Title: Polar metabolites in human BT-474 breast cancer cells under vehicle control (HILIC, negative ion mode)

BT-474 is a HER2-amplified, oestrogen receptor-positive human breast carcinoma cell line. Here the cells were grown in RPMI-1640 with dialysed fetal bovine serum, given DMSO vehicle for 24 h, washed and extracted with cold 80% methanol. The extracts were measured by targeted HILIC tandem mass spectrometry in negative ion mode, which favours organic acids, nucleotide cofactors and acyl-CoAs.

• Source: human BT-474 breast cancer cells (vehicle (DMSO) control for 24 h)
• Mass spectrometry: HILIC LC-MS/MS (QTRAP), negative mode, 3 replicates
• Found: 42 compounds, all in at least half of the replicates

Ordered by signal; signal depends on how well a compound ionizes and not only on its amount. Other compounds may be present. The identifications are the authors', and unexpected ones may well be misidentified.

{"Rank": 1, "Name": "Citric acid"}
{"Rank": 2, "Name": "Glutamic acid"}
{"Rank": 3, "Name": "Aspartic acid"}
{"Rank": 4, "Name": "Malic acid"}
{"Rank": 5, "Name": "Glucose"}
{"Rank": 6, "Name": "Arginine"}
{"Rank": 7, "Name": "Taurine"}
{"Rank": 8, "Name": "NAD+"}
{"Rank": 9, "Name": "Asparagine"}
{"Rank": 10, "Name": "Alanine"}
{"Rank": 11, "Name": "2-Oxoglutaric acid"}
{"Rank": 12, "Name": "Phenylalanine"}
{"Rank": 13, "Name": "Cystine"}
{"Rank": 14, "Name": "Fumaric acid"}
{"Rank": 15, "Name": "myo-Inositol"}
{"Rank": 16, "Name": "Propionic acid"}
{"Rank": 17, "Name": "Succinic acid"}
{"Rank": 18, "Name": "NADH"}
{"Rank": 19, "Name": "Pyruvic acid"}
{"Rank": 20, "Name": "Lactic acid"}
{"Rank": 21, "Name": "Acetyl-CoA"}
{"Rank": 22, "Name": "Coenzyme A"}
{"Rank": 23, "Name": "FAD"}
{"Rank": 24, "Name": "GSSG"}
{"Rank": 25, "Name": "Palmitoyl-CoA"}
{"Rank": 26, "Name": "Oleoyl-CoA"}
{"Rank": 27, "Name": "Cysteine"}
{"Rank": 28, "Name": "Butyryl-CoA"}
{"Rank": 29, "Name": "Folic acid"}
{"Rank": 30, "Name": "Palmitoleoyl-CoA"}
{"Rank": 31, "Name": "Oxaloacetic acid"}
{"Rank": 32, "Name": "HMG-CoA"}
{"Rank": 33, "Name": "Citrulline"}
{"Rank": 34, "Name": "Myristoyl-CoA"}
{"Rank": 35, "Name": "Succinyl-CoA"}
{"Rank": 36, "Name": "Uric acid"}
{"Rank": 37, "Name": "NADPH"}
{"Rank": 38, "Name": "Malonyl-CoA"}
{"Rank": 39, "Name": "Propionyl-CoA"}
{"Rank": 40, "Name": "Octanoyl-CoA"}
{"Rank": 41, "Name": "Lauroyl-CoA"}
{"Rank": 42, "Name": "Riboflavin"}

Citrate, glutamate, aspartate and malate lead the list, so TCA cycle intermediates and the amino acids that exchange with them dominate the negative-mode signal. Most acyl-CoAs, including malonyl-CoA and the long-chain species, sit near the bottom, although acetyl-CoA is mid-list.